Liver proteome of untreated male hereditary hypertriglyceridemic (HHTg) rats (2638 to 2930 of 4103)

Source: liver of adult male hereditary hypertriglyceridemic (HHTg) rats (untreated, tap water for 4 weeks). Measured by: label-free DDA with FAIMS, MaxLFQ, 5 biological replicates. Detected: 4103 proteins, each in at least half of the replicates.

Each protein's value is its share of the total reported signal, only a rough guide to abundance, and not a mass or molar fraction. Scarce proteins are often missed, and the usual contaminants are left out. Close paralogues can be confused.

  Mtr Methionine synthase  18 ppm
  Rxra Retinoic acid receptor RXR-alpha  18 ppm
  Smap2 Smap2 protein  18 ppm
  Rnase4 Ribonuclease 4  18 ppm
  C8b Complement component C8 beta chain  18 ppm
  Aldh1a3 Retinaldehyde dehydrogenase 3  18 ppm
  ifitm3 Interferon-induced transmembrane protein 3  18 ppm
  Ndufaf6 NADH dehydrogenase (ubiquinone) complex I, assembly factor 6  18 ppm
  Slc22a1 Solute carrier family 22 member 1  18 ppm
  Tmem62 Transmembrane protein 62  18 ppm
  Fuca1 Tissue alpha-L-fucosidase  18 ppm
  Elmo3 Engulfment and cell motility protein 3  18 ppm
  Nudcd2 NudC domain-containing protein 2  18 ppm
  Adpgk ADP-dependent glucokinase  18 ppm
  Dnajc19  18 ppm
  Chmp3 Charged multivesicular body protein 3  18 ppm
  Col6a5 Collagen alpha-5(VI) chain  18 ppm
  Alg2 Alpha-1,3/1,6-mannosyltransferase ALG2  18 ppm
  Pnkd PNKD metallo-beta-lactamase domain containing  18 ppm
  Vkorc1 Vitamin K epoxide reductase complex subunit 1  18 ppm
  Ghitm Growth hormone-inducible transmembrane protein  18 ppm
  Sat2  18 ppm
  Tpx2 TPX2, microtubule nucleation factor  18 ppm
  Mif4gd MIF4G domain-containing protein  18 ppm
  Cd2ap CD2-associated protein  18 ppm
  Zfpl1 Zinc finger protein-like 1  18 ppm
  Pmvk Phosphomevalonate kinase  18 ppm
  Rwdd1 RWD domain-containing protein 1  18 ppm
  Mms19 MMS19 nucleotide excision repair protein  18 ppm
  Ythdf3 YTH domain-containing family protein  18 ppm
  Myl9 Myosin regulatory light polypeptide 9  18 ppm
  Usp47 Ubiquitin carboxyl-terminal hydrolase 47  18 ppm
  Phkb Phosphorylase b kinase regulatory subunit  18 ppm
  Exoc4 Exocyst complex component 4  18 ppm
  Timm23 Mitochondrial import inner membrane translocase subunit Tim23  17 ppm
  Col14a1 Collagen alpha-1(XIV) chain  17 ppm
  A0A0G2JTJ9  17 ppm
  Ppp1r21 Protein phosphatase 1 regulatory subunit 21  17 ppm
  Itga2b Integrin subunit alpha 2b  17 ppm
  Osbpl11 Oxysterol-binding protein  17 ppm
  Brcc3 Lys-63-specific deubiquitinase BRCC36  17 ppm
  Pgp Glycerol-3-phosphate phosphatase  17 ppm
  Ptk2 Focal adhesion kinase 1  17 ppm
  Htt Huntingtin  17 ppm
  Tp53rkb non-specific serine/threonine protein kinase  17 ppm
  Pea15 Astrocytic phosphoprotein PEA-15  17 ppm
  Sec24b SEC24 homolog B, COPII coat complex component  17 ppm
  Phka1 Phosphorylase b kinase regulatory subunit alpha, skeletal muscle isoform  17 ppm
  Strn3 Striatin-3  17 ppm
  Gna11 Guanine nucleotide-binding protein subunit alpha-11  17 ppm
  Ears2 Nondiscriminating glutamyl-tRNA synthetase EARS2, mitochondrial  17 ppm
  Dohh Deoxyhypusine hydroxylase  17 ppm
  Ngly1 Peptide-N(4)-(N-acetyl-beta-glucosaminyl)asparagine amidase  17 ppm
  Bltp3b Bridge-like lipid transfer protein family member 3B  17 ppm
  P16391 RT1 class I histocompatibility antigen, AA alpha chain  17 ppm
  Bcar1 Breast cancer anti-estrogen resistance protein 1  17 ppm
  Rhot2 Mitochondrial Rho GTPase 2  17 ppm
  Mon2 Protein MON2 homolog  17 ppm
  Lrrfip1 Leucine-rich repeat flightless-interacting protein 1  17 ppm
  Sri LOC683667 protein  17 ppm
  Larp4 La ribonucleoprotein 4  17 ppm
  Mospd2 Motile sperm domain-containing protein 2  17 ppm
  Oxsr1 Serine/threonine-protein kinase OSR1  17 ppm
  A0A0G2JWG0  17 ppm
  ENSRNOG00000065855 Ig-like domain-containing protein  17 ppm
  Atpaf2 ATP synthase mitochondrial F1 complex assembly factor 2  17 ppm
  C9h2orf72 Similar to human chromosome 2 open reading frame 72  17 ppm
  Hmox1 Heme oxygenase 1  17 ppm
  Eif2b5 Translation initiation factor eIF2B subunit epsilon  17 ppm
  Rpl22l2 Ribosomal protein L22-like 2  17 ppm
  Ccdc167 Coiled-coil domain-containing protein 167  17 ppm
  Marchf5 E3 ubiquitin-protein ligase MARCHF5  17 ppm
  Gpnmb Transmembrane glycoprotein NMB  17 ppm
  Cept1 Choline/ethanolaminephosphotransferase 1  17 ppm
  Pigs GPI-anchor transamidase component PIGS  17 ppm
  Rtn4 Reticulon-4  17 ppm
  A0A0G2K5Q8  17 ppm
  Zbtb8os Protein archease  17 ppm
  Commd4 COMM domain containing 4  17 ppm
  Lin28b Lin-28 homolog B  17 ppm
  Mrpl14 Large ribosomal subunit protein uL14m  17 ppm
  Eps15 Epidermal growth factor receptor pathway substrate 15  17 ppm
  Depdc7 DEP domain-containing protein 7  17 ppm
  Acot4 Acyl-CoA thioesterase 4  17 ppm
  Coro1a Coronin-1A  17 ppm
  Nup153 Nuclear pore complex protein Nup153  17 ppm
  Cbl E3 ubiquitin-protein ligase CBL  17 ppm
  Cog8  17 ppm
  Puf60 Poly(U)-binding-splicing factor PUF60  17 ppm
  Nisch Nischarin  17 ppm
  Chn2 Beta-chimaerin  17 ppm
  Srsf4 Serine and arginine rich splicing factor 4  17 ppm
  Zpr1 Zinc finger protein ZPR1  17 ppm
  Nae1 NEDD8-activating enzyme E1 regulatory subunit  17 ppm
  Fubp1 Far upstream element-binding protein 1  17 ppm
  ENSRNOG00000066431 Ig-like domain-containing protein  17 ppm
  Isca2 Iron-sulfur cluster assembly 2  17 ppm
  Rabggtb Geranylgeranyl transferase type-2 subunit beta  17 ppm
  Hmcn1 Hemicentin 1  17 ppm
  Casp3 Caspase-3  16 ppm
  Rheb GTP-binding protein Rheb  16 ppm
  Plcb3 1-phosphatidylinositol 4,5-bisphosphate phosphodiesterase beta-3  16 ppm
  Etl4 Enhancer trap locus 4  16 ppm
  Supt5h Transcription elongation factor SPT5  16 ppm
  Pla2g12b Group XIIB secretory phospholipase A2-like protein  16 ppm
  Fgl1 Fibrinogen-like protein 1  16 ppm
  Slc2a9 Solute carrier family 2 member 9  16 ppm
  Hspa1b/Hspa1a Heat shock 70 kDa protein 1B  16 ppm
  Rbpms2 RNA binding protein, mRNA processing factor 2  16 ppm
  Nbeal1 Neurobeachin-like 1  16 ppm
  Prpf40a Pre-mRNA-processing factor 40 homolog A  16 ppm
  Mrpl18  16 ppm
  Cavin1 Caveolae-associated protein 1  16 ppm
  Stradb STE20-related kinase adapter protein beta  16 ppm
  Lsm6 U6 snRNA-associated Sm-like protein LSm6  16 ppm
  Washc1 WASH complex subunit 1  16 ppm
  Clec2d11/Ocil/Clec2d6/… C-type lectin domain family 2 member D11  16 ppm
  Serpina10 Protein Z-dependent protease inhibitor  16 ppm
  Lage3  16 ppm
  Top1 DNA topoisomerase 1  16 ppm
  Ptbp3 Polypyrimidine tract-binding protein 3  16 ppm
  Dhrs13  16 ppm
  Rbpms RNA-binding protein with multiple splicing  16 ppm
  Akt1 RAC-alpha serine/threonine-protein kinase  16 ppm
  Angel2 Angel homolog 2  16 ppm
  Abhd1 Protein ABHD1  16 ppm
  Mrpl17 Large ribosomal subunit protein bL17m  16 ppm
  Flii Protein flightless-1 homolog  16 ppm
  Thoc5 THO complex subunit 5 homolog  16 ppm
  Pycard PYD and CARD domain containing  16 ppm
  Washc2 WASH complex subunit 2  16 ppm
  Aarsd1 Alanyl-tRNA editing protein Aarsd1  16 ppm
  Gla Alpha-galactosidase  16 ppm
  Snrpc U1 small nuclear ribonucleoprotein C  16 ppm
  Rfk  16 ppm
  Ubl5 Ubiquitin-like protein 5  16 ppm
  Sf3b3 Splicing factor 3B subunit 3  16 ppm
  Tnpo2 Transportin 2  16 ppm
  Hbs1l HBS1-like protein  16 ppm
  Syap1 Synapse-associated protein 1  16 ppm
  Gpx3 Glutathione peroxidase 3  16 ppm
  Myo19 Unconventional myosin-XIX  16 ppm
  Armh3 Armadillo-like helical domain containing 3  16 ppm
  Prkaa1 5'-AMP-activated protein kinase catalytic subunit alpha-1  16 ppm
  Nudt9 ADP-ribose pyrophosphatase, mitochondrial  16 ppm
  Stk16 Serine/threonine-protein kinase 16  16 ppm
  Niban2 Protein Niban 2  16 ppm
  Fbxo6 F-box only protein 6  16 ppm
  Dpt Dermatopontin  16 ppm
  Ppil1 Peptidyl-prolyl cis-trans isomerase  16 ppm
  Tysnd1 Peroxisomal leader peptide-processing protease  16 ppm
  Exoc2 Exocyst complex component 2  16 ppm
  Nol6 Nucleolar protein 6  16 ppm
  Pef1 Peflin  16 ppm
  Hgfac Hepatocyte growth factor activator serine protease  16 ppm
  Lamtor4 Ragulator complex protein LAMTOR4  16 ppm
  Pars2 Probable proline--tRNA ligase, mitochondrial  16 ppm
  Haus1/Ppfia4 HAUS augmin-like complex subunit 1  16 ppm
  Xaf1 XIAP associated factor 1  16 ppm
  Arhgef12 Rho guanine nucleotide exchange factor 12  16 ppm
  Dcakd Dephospho-CoA kinase domain-containing protein  16 ppm
  Gnb1 Guanine nucleotide-binding protein G(I)/G(S)/G(T) subunit beta-1  16 ppm
  Pml PML nuclear body scaffold  16 ppm
  Clasp1 CLIP-associating protein 1  16 ppm
  Prp4k Serine/threonine-protein kinase PRP4 homolog  16 ppm
  Snw1 SNW domain-containing protein 1  16 ppm
  Yipf4 Protein YIPF4  16 ppm
  Dnajc5 DnaJ homolog subfamily C member 5  16 ppm
  Shtn1 Shootin-1  16 ppm
  Xpnpep3 Xaa-Pro aminopeptidase 3  16 ppm
  Ankrd28 Ankyrin repeat domain 28  16 ppm
  Kpna2 Importin subunit alpha  16 ppm
  Gbp6 Guanylate binding protein 6, pseudogene 1  16 ppm
  Golt1b Golgi transport 1B  16 ppm
  Gar1 H/ACA ribonucleoprotein complex subunit 1  16 ppm
  Rps6ka1 Ribosomal protein S6 kinase alpha-1  16 ppm
  Washc5 WASH complex subunit 5  16 ppm
  Osgep tRNA N6-adenosine threonylcarbamoyltransferase  16 ppm
  Ddx46 Probable ATP-dependent RNA helicase DDX46  16 ppm
  Gtf2i General transcription factor II-I  16 ppm
  Dennd10 DENN domain containing 10  15 ppm
  Pter N-acetyltaurine hydrolase  15 ppm
  Dhx29 ATP-dependent RNA helicase DHX29  15 ppm
  Otulin ubiquitinyl hydrolase 1  15 ppm
  Xpnpep2 Xaa-Pro aminopeptidase 2  15 ppm
  Mt2 Metallothionein-2  15 ppm
  Nub1 Negative regulator of ubiquitin-like proteins 1  15 ppm
  Ttll5 Tubulin--tyrosine ligase-like protein 5  15 ppm
  Gpr89b G protein-coupled receptor 89B  15 ppm
  Fars2 Phenylalanine--tRNA ligase, mitochondrial  15 ppm
  Stat6 Signal transducer and activator of transcription  15 ppm
  Sigirr Single Ig IL-1-related receptor  15 ppm
  Gmfg Glia maturation factor gamma  15 ppm
  Gpd2 Glycerol-3-phosphate dehydrogenase, mitochondrial  15 ppm
  Atp6v1h V-type proton ATPase subunit H  15 ppm
  Mrpl1 Large ribosomal subunit protein uL1m  15 ppm
  Capg Macrophage-capping protein  15 ppm
  Ndufaf7 Protein arginine methyltransferase NDUFAF7, mitochondrial  15 ppm
  Gch1 GTP cyclohydrolase 1  15 ppm
  Myo6 Unconventional myosin-VI  15 ppm
  Colgalt1  15 ppm
  Clybl Citramalyl-CoA lyase, mitochondrial  15 ppm
  Sdc2 Syndecan-2  15 ppm
  Lrrc57 Leucine-rich repeat-containing protein 57  15 ppm
  Sirt5 NAD-dependent protein deacylase sirtuin-5, mitochondrial  15 ppm
  Rab43 Ras-related protein Rab-43  15 ppm
  Ehd2 EH domain-containing protein 2  15 ppm
  Drap1 Dr1-associated corepressor  15 ppm
  Dusp23 Dual specificity protein phosphatase 23  15 ppm
  Gtf2f2 General transcription factor IIF subunit 2  15 ppm
  Abcb4 Phosphatidylcholine translocator ABCB4  15 ppm
  Hspa13 Heat shock 70 kDa protein 13  15 ppm
  Tap1 Antigen peptide transporter 1  15 ppm
  Tmem160  15 ppm
  Smap1 Small ArfGAP 1  15 ppm
  Rabgap1 RAB GTPase activating protein 1  15 ppm
  Erlec1 Endoplasmic reticulum lectin  15 ppm
  Hectd1 E3 ubiquitin-protein ligase  15 ppm
  Amy2 Pancreatic alpha-amylase  15 ppm
  Macf1 Microtubule-actin cross-linking factor 1  15 ppm
  Mpeg1 Macrophage-expressed gene 1 protein  15 ppm
  Npc1 NPC intracellular cholesterol transporter 1  15 ppm
  Larp4b La ribonucleoprotein 4B  15 ppm
  Dcn Decorin  15 ppm
  C1qc Complement C1q subcomponent subunit C  15 ppm
  Pde12 2',5'-phosphodiesterase 12  15 ppm
  Hax1 HCLS1-associated protein X-1  15 ppm
  Dhx30 ATP-dependent RNA helicase DHX30  15 ppm
  Ttc39b Tetratricopeptide repeat protein 39B  15 ppm
  Dsc2 Desmocollin 2  15 ppm
  Esyt2 Extended synaptotagmin-2  15 ppm
  Dpp7 Dipeptidyl peptidase 2  15 ppm
  Ikbkg NF-kappa-B essential modulator  15 ppm
  Exog Nuclease EXOG, mitochondrial  15 ppm
  Mvd Diphosphomevalonate decarboxylase  15 ppm
  Mapkapk2  15 ppm
  Fadd FAS-associated death domain protein  15 ppm
  Zbed5 Zinc finger BED-type containing 5  15 ppm
  Uba2 SUMO-activating enzyme subunit 2  15 ppm
  Marcks Myristoylated alanine-rich C-kinase substrate  15 ppm
  Ccdc93 Coiled-coil domain-containing protein 93  15 ppm
  Stxbp2 Syntaxin-binding protein 2  15 ppm
  Lmf1 Lipase maturation factor  15 ppm
  F7EZF5  15 ppm
  Gstm6  15 ppm
  Slc39a4 Zinc transporter ZIP4  15 ppm
  Wars2 tryptophan--tRNA ligase  15 ppm
  Acbd3 Golgi resident protein GCP60  15 ppm
  Lig3 DNA ligase  15 ppm
  Trim14 Trim14 protein  15 ppm
  Cox15 Cytochrome c oxidase assembly homolog COX15  15 ppm
  Dctn3 Dynactin 3-like 1  15 ppm
  Elac2 Zinc phosphodiesterase ELAC protein 2  15 ppm
  Poglut1 Protein O-glucosyltransferase 1  15 ppm
  Nrdc Nardilysin  15 ppm
  Ecm1 Extracellular matrix protein 1  15 ppm
  Slc26a11 Sodium-independent sulfate anion transporter  15 ppm
  Itgb3 Integrin beta-3  15 ppm
  Plrg1 Pleiotropic regulator 1  15 ppm
  Hmgb3 High mobility group protein B3  15 ppm
  Fxr2 Fxr2 protein  15 ppm
  Slc25a25 Mitochondrial adenyl nucleotide antiporter SLC25A25  15 ppm
  Gmpr2 GMP reductase  15 ppm
  Dtx3l E3 ubiquitin-protein ligase  15 ppm
  Nudt7 Nudix hydrolase 7  15 ppm
  Ttc1 Tetratricopeptide repeat protein 1  15 ppm
  Phaf1 Phagosome assembly factor 1  15 ppm
  Sugct Succinyl-CoA:glutarate CoA-transferase  15 ppm
  Col4a2 Collagen type IV alpha 2 chain  15 ppm
  Thumpd1 THUMP domain containing 1  14 ppm
  Lman1l Protein ERGIC-53-like  14 ppm
  Ddx23 RNA helicase  14 ppm
  Epb42  14 ppm
  Ptpmt1 Phosphatidylglycerophosphatase and protein-tyrosine phosphatase 1  14 ppm
  Htatsf1 17S U2 SnRNP complex component HTATSF1  14 ppm
  Ddhd2 DDHD domain containing 2  14 ppm
  Ppp2r5e Serine/threonine-protein phosphatase 2A 56 kDa regulatory subunit  14 ppm
  Deptor DEP domain containing MTOR-interacting protein  14 ppm
  Ddx21 Nucleolar RNA helicase 2  14 ppm
  Gucy1a1 Guanylate cyclase soluble subunit alpha-1  14 ppm
  Ifi30 Gamma-interferon-inducible lysosomal thiol reductase  14 ppm
  Mpi Mannose-6-phosphate isomerase  14 ppm
  Lss Lanosterol synthase  14 ppm
  Hnrnpll Heterogeneous nuclear ribonucleoprotein L-like  14 ppm
  Dph5 diphthine methyl ester synthase  14 ppm
  Hdac6 Protein deacetylase HDAC6  14 ppm
  Uap1l1 UDP-N-acetylhexosamine pyrophosphorylase-like protein 1  14 ppm
  Ilf3 Interleukin enhancer-binding factor 3  14 ppm
  Msr1 Macrophage scavenger receptor 1  14 ppm
  Mtres1 Mitochondrial transcription rescue factor 1  14 ppm
  Slco2b1 Solute carrier organic anion transporter family member 2B1  14 ppm
  Nup85 Nuclear pore complex protein Nup85  14 ppm
  Cnp 2',3'-cyclic-nucleotide 3'-phosphodiesterase  14 ppm